## TMEM179 (Transmembrane protein 179) in Homo sapiens

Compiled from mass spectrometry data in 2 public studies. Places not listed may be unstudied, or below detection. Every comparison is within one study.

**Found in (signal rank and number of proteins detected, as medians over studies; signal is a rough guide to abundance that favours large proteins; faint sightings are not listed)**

COR-L24 cells — no. 4400 of 8500 (1 study)

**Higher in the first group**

day 1 vs day 0 of neuronal differentiation — H9 human embryonic stem cells differentiating into induced neurons by NGN2 induction — 1.8x (n=2)
day 2 vs day 0 of neuronal differentiation — H9 human embryonic stem cells differentiating into induced neurons by NGN2 induction — 1.7x (n=2)
day 6 vs day 0 of neuronal differentiation — H9 human embryonic stem cells differentiating into induced neurons by NGN2 induction — 1.4x (n=2)
day 8 vs day 0 of neuronal differentiation — H9 human embryonic stem cells differentiating into induced neurons by NGN2 induction — 1.5x (n=2); this study has 2 more such comparisons